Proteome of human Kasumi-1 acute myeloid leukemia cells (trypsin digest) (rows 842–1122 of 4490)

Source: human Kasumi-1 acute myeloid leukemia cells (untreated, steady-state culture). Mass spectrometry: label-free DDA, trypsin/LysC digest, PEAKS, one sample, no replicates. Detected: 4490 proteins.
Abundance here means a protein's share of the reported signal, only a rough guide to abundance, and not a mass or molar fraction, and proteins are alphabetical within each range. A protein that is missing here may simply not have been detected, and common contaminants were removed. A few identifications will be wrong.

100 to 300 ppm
gene name	accession	protein name
ABCD3	P28288	ATP-binding cassette sub-family D member 3
ABHD10	Q9NUJ1	Palmitoyl-protein thioesterase ABHD10, mitochondrial
ABHD14B	Q96IU4	Putative protein-lysine deacylase ABHD14B
ACTR2	P61160	Actin-related protein 2
ADAM10	O14672	Disintegrin and metalloproteinase domain-containing protein 10
ADNP	Q9H2P0	Activity-dependent neuroprotector homeobox protein
AFG3L2	Q9Y4W6	Mitochondrial inner membrane m-AAA protease component AFG3L2
AHCTF1	Q8WYP5	Protein ELYS
AK3	Q9UIJ7	GTP:AMP phosphotransferase AK3, mitochondrial
AKAP8L	Q9ULX6	A-kinase anchor protein 8-like
AKR1A1	P14550	Aldo-keto reductase family 1 member A1
ALDH16A1	Q8IZ83	Aldehyde dehydrogenase family 16 member A1
ALDH5A1	P51649	Succinate-semialdehyde dehydrogenase, mitochondrial
ANXA11	P50995	Annexin A11
ARCN1	P48444	Coatomer subunit delta
ARHGAP4	P98171	Rho GTPase-activating protein 4
ARMC6	Q6NXE6	Armadillo repeat-containing protein 6
ATP2A3	Q93084	Sarcoplasmic/endoplasmic reticulum calcium ATPase 3
BCAS2	O75934	Pre-mRNA-splicing factor SPF27
BLVRA	P53004	Biliverdin reductase A
BMS1	Q14692	Ribosome biogenesis protein BMS1 homolog
BTF3L4	Q96K17	Transcription factor BTF3 homolog 4
BTK	Q06187	Tyrosine-protein kinase BTK
CCDC47	Q96A33	PAT complex subunit CCDC47
CCDC6	Q16204	Coiled-coil domain-containing protein 6
CCDC86	Q9H6F5	Coiled-coil domain-containing protein 86
CD59	P13987	CD59 glycoprotein
CGGBP1	Q9UFW8	CGG triplet repeat-binding protein 1
CHD1L	Q86WJ1	Chromodomain-helicase-DNA-binding protein 1-like
CHMP4A	Q9BY43	Charged multivesicular body protein 4a
CIAPIN1	Q6FI81	Anamorsin
CISD1	Q9NZ45	CDGSH iron-sulfur domain-containing protein 1
CLIC4	Q9Y696	Chloride intracellular channel protein 4
CLINT1	Q14677	Clathrin interactor 1
CLTA	P09496	Clathrin light chain A
CLUH	O75153	Clustered mitochondria protein homolog
CMPK1	P30085	UMP-CMP kinase
CNN2	Q99439	Calponin-2
COPZ1	P61923	Coatomer subunit zeta-1
COX17	Q14061	Cytochrome c oxidase copper chaperone
CPNE1	Q99829	Copine-1
CPOX	P36551	Oxygen-dependent coproporphyrinogen-III oxidase, mitochondrial
CRKL	P46109	Crk-like protein
CSRP1	P21291	Cysteine and glycine-rich protein 1
CSTB	P04080	Cystatin-B
CTNNBL1	Q8WYA6	Beta-catenin-like protein 1
CTSA	P10619	Lysosomal protective protein
CTSC	P53634	Dipeptidyl peptidase 1
CYFIP1	Q7L576	Cytoplasmic FMR1-interacting protein 1
CYRIB	Q9NUQ9	CYFIP-related Rac1 interactor B
DCPS	Q96C86	m7GpppX diphosphatase
DCTN2	Q13561	Dynactin subunit 2
DDX27	Q96GQ7	Probable ATP-dependent RNA helicase DDX27
DDX3X	O00571	ATP-dependent RNA helicase DDX3X
DHFR	P00374	Dihydrofolate reductase
DNPH1	O43598	5-hydroxymethyl-dUMP N-hydrolase
DPM1	O60762	Dolichol-phosphate mannosyltransferase subunit 1
DUT	P33316	Deoxyuridine 5'-triphosphate nucleotidohydrolase, mitochondrial
ECH1	Q13011	Delta(3,5)-Delta(2,4)-dienoyl-CoA isomerase, mitochondrial
EGFL7	Q9UHF1	Epidermal growth factor-like protein 7
EIF2A	Q9BY44	Eukaryotic translation initiation factor 2A
EIF2S3	P41091	Eukaryotic translation initiation factor 2 subunit 3
EIF3H	O15372	Eukaryotic translation initiation factor 3 subunit H
EIF3M	Q7L2H7	Eukaryotic translation initiation factor 3 subunit M
ENG	P17813	Endoglin
EPS15	P42566	Epidermal growth factor receptor substrate 15
FADS2	O95864	Acyl-CoA 6-desaturase
FAH	P16930	Fumarylacetoacetase
FHOD1	Q9Y613	FH1/FH2 domain-containing protein 1
FN3KRP	Q9HA64	Ketosamine-3-kinase
FTSJ3	Q8IY81	pre-rRNA 2'-O-ribose RNA methyltransferase FTSJ3
GALNT1	Q10472	Polypeptide N-acetylgalactosaminyltransferase 1
GATAD2B	Q8WXI9	Transcriptional repressor p66-beta
GEMIN5	Q8TEQ6	Gem-associated protein 5
GET3	O43681	ATPase GET3
GLRX3	O76003	Glutaredoxin-3
GLRX5	Q86SX6	Glutaredoxin-related protein 5, mitochondrial
GPX1	P07203	Glutathione peroxidase 1
GRPEL1	Q9HAV7	GrpE protein homolog 1, mitochondrial
GRWD1	Q9BQ67	Glutamate-rich WD repeat-containing protein 1
GSTK1	Q9Y2Q3	Glutathione S-transferase kappa 1
GSTM3	P21266	Glutathione S-transferase Mu 3
GTF2F2	P13984	General transcription factor IIF subunit 2
HACD3	Q9P035	Very-long-chain (3R)-3-hydroxyacyl-CoA dehydratase 3
HDGF	P51858	Hepatoma-derived growth factor
HDGFL2	Q7Z4V5	Hepatoma-derived growth factor-related protein 2
HDHD5	Q9BXW7	Haloacid dehalogenase-like hydrolase domain-containing 5
HEXIM1	O94992	Protein HEXIM1
HINT2	Q9BX68	Adenosine 5'-monophosphoramidase HINT2
HMGA1	P17096	High mobility group protein HMG-I/HMG-Y
HMGCS1	Q01581	Hydroxymethylglutaryl-CoA synthase, cytoplasmic
HNRNPD	Q14103	Heterogeneous nuclear ribonucleoprotein D0
IARS2	Q9NSE4	Isoleucine--tRNA ligase, mitochondrial
ICAM1	P05362	Intercellular adhesion molecule 1
IDE	P14735	Insulin-degrading enzyme
IDH1	O75874	Isocitrate dehydrogenase [NADP] cytoplasmic
IDH3B	O43837	Isocitrate dehydrogenase [NAD] subunit beta, mitochondrial
ILK	Q13418	Scaffold protein ILK
IPO4	Q8TEX9	Importin-4
ITPA	Q9BY32	Inosine triphosphate pyrophosphatase
KDM1A	O60341	Lysine-specific histone demethylase 1A
KIF11	P52732	Kinesin-like protein KIF11
KRT18	P05783	Keratin, type I cytoskeletal 18
LACTB2	Q53H82	Endoribonuclease LACTB2
LARP4B	Q92615	La-related protein 4B
LIG3	P49916	DNA ligase 3
LRPAP1	P30533	Alpha-2-macroglobulin receptor-associated protein
LSM2	Q9Y333	U6 snRNA-associated Sm-like protein LSm2
LSM3	P62310	U6 snRNA-associated Sm-like protein LSm3
LSM4	Q9Y4Z0	U6 snRNA-associated Sm-like protein LSm4
M6PR	P20645	Cation-dependent mannose-6-phosphate receptor
MAPK1	P28482	Mitogen-activated protein kinase 1
MDN1	Q9NU22	Midasin
METTL1	Q9UBP6	tRNA (guanine-N(7)-)-methyltransferase
MOGS	Q13724	Mannosyl-oligosaccharide glucosidase
MRPS27	Q92552	Small ribosomal subunit protein mS27
MRPS7	Q9Y2R9	Small ribosomal subunit protein uS7m
MT-CO2	P00403	Cytochrome c oxidase subunit 2
MYDGF	Q969H8	Myeloid-derived growth factor
NACA	E9PAV3	Nascent polypeptide-associated complex subunit alpha, muscle-specific form
NADK2	Q4G0N4	NAD kinase 2, mitochondrial
NAPA	P54920	Alpha-soluble NSF attachment protein
NAPG	Q99747	Gamma-soluble NSF attachment protein
NAPRT	Q6XQN6	Nicotinate phosphoribosyltransferase
NCSTN	Q92542	Nicastrin
NDUFA13	Q9P0J0	NADH dehydrogenase [ubiquinone] 1 alpha subcomplex subunit 13
NEDD8	Q15843	Ubiquitin-like protein NEDD8
NHP2	Q9NX24	H/ACA ribonucleoprotein complex subunit 2
NIFK	Q9BYG3	MKI67 FHA domain-interacting nucleolar phosphoprotein
NIPSNAP1	Q9BPW8	Protein NipSnap homolog 1
NOLC1	Q14978	Nucleolar and coiled-body phosphoprotein 1
NSFL1C	Q9UNZ2	NSFL1 cofactor p47
NUP133	Q8WUM0	Nuclear pore complex protein Nup133
NUP155	O75694	Nuclear pore complex protein Nup155
NUP43	Q8NFH3	Nucleoporin Nup43
OGT	O15294	UDP-N-acetylglucosamine--peptide N-acetylglucosaminyltransferase 110 kDa subunit
OPA1	O60313	Dynamin-like GTPase OPA1, mitochondrial
OSBP	P22059	Oxysterol-binding protein 1
OSTF1	Q92882	Osteoclast-stimulating factor 1
PBDC1	Q9BVG4	Protein PBDC1
PDCD11	Q14690	Protein RRP5 homolog
PDIA5	Q14554	Protein disulfide-isomerase A5
PGM1	P36871	Phosphoglucomutase-1
PITRM1	Q5JRX3	Presequence protease, mitochondrial
PLS3	P13797	Plastin-3
POLD2	P49005	DNA polymerase delta subunit 2
POLR2A	P24928	DNA-directed RNA polymerase II subunit RPB1
POLR2E	P19388	DNA-directed RNA polymerases I, II, and III subunit RPABC1
PPP1CC	P36873	Serine/threonine-protein phosphatase PP1-gamma catalytic subunit
PPP1R9B	Q96SB3	Neurabin-2
PPP2R2A	P63151	Serine/threonine-protein phosphatase 2A 55 kDa regulatory subunit B alpha isoform
PPP6R1	Q9UPN7	Serine/threonine-protein phosphatase 6 regulatory subunit 1
PPT1	P50897	Palmitoyl-protein thioesterase 1
PRKAR2A	P13861	cAMP-dependent protein kinase type II-alpha regulatory subunit
PRPF3	O43395	U4/U6 small nuclear ribonucleoprotein Prp3
PRPF4	O43172	U4/U6 small nuclear ribonucleoprotein Prp4
PSMB3	P49720	Proteasome subunit beta type-3
PSMB4	P28070	Proteasome subunit beta type-4
PSMD10	O75832	26S proteasome non-ATPase regulatory subunit 10
PSMD5	Q16401	26S proteasome non-ATPase regulatory subunit 5
PSME2	Q9UL46	Proteasome activator complex subunit 2
PSPC1	Q8WXF1	Paraspeckle component 1
PTGES2	Q9H7Z7	Prostaglandin E synthase 2
PTK2B	Q14289	Protein-tyrosine kinase 2-beta
PTRH2	Q9Y3E5	Peptidyl-tRNA hydrolase 2, mitochondrial
RAC1	P63000	Ras-related C3 botulinum toxin substrate 1
RAD23B	P54727	UV excision repair protein RAD23 homolog B
RAP1B	P61224	Ras-related protein Rap-1b
RBM12	Q9NTZ6	RNA-binding protein 12
RBM25	P49756	RNA-binding protein 25
RBM27	Q9P2N5	RNA-binding protein 27
RBM3	P98179	RNA-binding protein 3
RPA2	P15927	Replication protein A 32 kDa subunit
RPS10	P46783	Small ribosomal subunit protein eS10
RPS27A	P62979	Ubiquitin-ribosomal protein eS31 fusion protein
RPS29	P62273	Small ribosomal subunit protein uS14
RRP1	P56182	Ribosomal RNA processing protein 1 homolog A
SATB1	Q01826	DNA-binding protein SATB1
SBDS	Q9Y3A5	Ribosome maturation protein SBDS
SCARB1	Q8WTV0	Scavenger receptor class B member 1
SCFD1	Q8WVM8	Sec1 family domain-containing protein 1
SCO1	O75880	Protein SCO1 homolog, mitochondrial
SEC16A	O15027	Protein transport protein Sec16A
SEC23B	Q15437	Protein transport protein Sec23B
SF3B6	Q9Y3B4	Splicing factor 3B subunit 6
SGTA	O43765	Small glutamine-rich tetratricopeptide repeat-containing protein alpha
SH3BGRL3	Q9H299	SH3 domain-binding glutamic acid-rich-like protein 3
SHMT2	P34897	Serine hydroxymethyltransferase, mitochondrial
SKP1	P63208	S-phase kinase-associated protein 1
SLC25A5	P05141	ADP/ATP translocase 2
SLC38A5	Q8WUX1	Sodium-coupled neutral amino acid transporter 5
SLIRP	Q9GZT3	SRA stem-loop-interacting RNA-binding protein, mitochondrial
SMARCA4	P51532	SWI/SNF-related matrix-associated actin-dependent regulator of chromatin subfamily A member 4
SMU1	Q2TAY7	WD40 repeat-containing protein SMU1
SNAP23	O00161	Synaptosomal-associated protein 23
SNRPB2	P08579	U2 small nuclear ribonucleoprotein B''
SNW1	Q13573	SNW domain-containing protein 1
SNX5	Q9Y5X3	Sorting nexin-5
SRPRA	P08240	Signal recognition particle receptor subunit alpha
SRSF10	O75494	Serine/arginine-rich splicing factor 10
SRSF6	Q13247	Serine/arginine-rich splicing factor 6
SSNA1	O43805	Microtubule nucleation factor SSNA1
SSR1	P43307	Translocon-associated protein subunit alpha
ST14	Q9Y5Y6	Suppressor of tumorigenicity 14 protein
STT3A	P46977	Dolichyl-diphosphooligosaccharide--protein glycosyltransferase subunit STT3A
SYMPK	Q92797	Symplekin
SYPL1	Q16563	Synaptophysin-like protein 1
TBC1D5	Q92609	TBC1 domain family member 5
TBCA	O75347	Tubulin-specific chaperone A
TECR	Q9NZ01	Very-long-chain enoyl-CoA reductase
THOC2	Q8NI27	THO complex subunit 2
TK1	P04183	Thymidine kinase, cytosolic
TMED4	Q7Z7H5	Transmembrane emp24 domain-containing protein 4
TMED9	Q9BVK6	Transmembrane emp24 domain-containing protein 9
TMEM165	Q9HC07	Putative divalent cation/proton antiporter TMEM165
TMEM33	P57088	Transmembrane protein 33
TMEM43	Q9BTV4	Transmembrane protein 43
TMX3	Q96JJ7	Protein disulfide-isomerase TMX3
TOMM20	Q15388	Mitochondrial import receptor subunit TOM20 homolog
TOMM40	O96008	Mitochondrial import receptor subunit TOM40 homolog
TRIP13	Q15645	Pachytene checkpoint protein 2 homolog
TTC1	Q99614	Tetratricopeptide repeat protein 1
TUBG1	P23258	Tubulin gamma-1 chain
TXNDC12	O95881	Thioredoxin domain-containing protein 12
TXNDC17	Q9BRA2	Thioredoxin domain-containing protein 17
UBE2O	Q9C0C9	(E3-independent) E2 ubiquitin-conjugating enzyme
UBE2Z	Q9H832	Ubiquitin-conjugating enzyme E2 Z
UBTF	P17480	Nucleolar transcription factor 1
UFD1	Q92890	Ubiquitin recognition factor in ER-associated degradation protein 1
UHRF1	Q96T88	E3 ubiquitin-protein ligase UHRF1
UNC45A	Q9H3U1	Protein unc-45 homolog A
USP10	Q14694	Ubiquitin carboxyl-terminal hydrolase 10
USP7	Q93009	Ubiquitin carboxyl-terminal hydrolase 7
UTP18	Q9Y5J1	U3 small nucleolar RNA-associated protein 18 homolog
UTP20	O75691	Small subunit processome component 20 homolog
VAPB	O95292	Vesicle-associated membrane protein-associated protein B/C
VBP1	P61758	Prefoldin subunit 3
VPS4B	O75351	Vacuolar protein sorting-associated protein 4B
WBP11	Q9Y2W2	WW domain-binding protein 11
WDR36	Q8NI36	WD repeat-containing protein 36
WDR74	Q6RFH5	WD repeat-containing protein 74
XPNPEP1	Q9NQW7	Xaa-Pro aminopeptidase 1
XPO5	Q9HAV4	Exportin-5
YARS2	Q9Y2Z4	Tyrosine--tRNA ligase, mitochondrial
YLPM1	P49750	YLP motif-containing protein 1
ZFR	Q96KR1	Zinc finger RNA-binding protein
ZNF326	Q5BKZ1	DBIRD complex subunit ZNF326
ZRANB2	O95218	Zinc finger Ran-binding domain-containing protein 2

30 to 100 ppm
gene	accession	name
ACY1	Q03154	Aminoacylase-1
APPL1	Q9UKG1	DCC-interacting protein 13-alpha
BAG6	P46379	Large proline-rich protein BAG6
BTAF1	O14981	TATA-binding protein-associated factor 172
CBX5	P45973	Chromobox protein homolog 5
CD34	P28906	Hematopoietic progenitor cell antigen CD34
CZIB	Q9NWV4	CXXC motif containing zinc binding protein
DDX6	P26196	Probable ATP-dependent RNA helicase DDX6
DOCK8	Q8NF50	Dedicator of cytokinesis protein 8
DTD1	Q8TEA8	D-aminoacyl-tRNA deacylase 1
EDF1	O60869	Endothelial differentiation-related factor 1
EIF4A2	Q14240	Eukaryotic initiation factor 4A-II
EIF4B	P23588	Eukaryotic translation initiation factor 4B
ETHE1	O95571	Persulfide dioxygenase ETHE1, mitochondrial
EXOC3	O60645	Exocyst complex component 3
HSPA14	Q0VDF9	Heat shock 70 kDa protein 14
IMPA1	P29218	Inositol monophosphatase 1
IMPDH1	P20839	Inosine-5'-monophosphate dehydrogenase 1
MAGOH	P61326	Protein mago nashi homolog
NDRG3	Q9UGV2	Protein NDRG3
NOL11	Q9H8H0	Nucleolar protein 11
NOP10	Q9NPE3	H/ACA ribonucleoprotein complex subunit 3
PMVK	Q15126	Phosphomevalonate kinase
RAB11B	Q15907	Ras-related protein Rab-11B
RCN2	Q14257	Reticulocalbin-2
SAFB2	Q14151	Scaffold attachment factor B2
SEPTIN6	Q14141	Septin-6
SUMO1	P63165	Small ubiquitin-related modifier 1
THOC6	Q86W42	THO complex subunit 6
TIMM13	Q9Y5L4	Mitochondrial import inner membrane translocase subunit Tim13
TRMT112	Q9UI30	Multifunctional methyltransferase subunit TRM112-like protein
TSN	Q15631	Translin
WDR77	Q9BQA1	Methylosome protein WDR77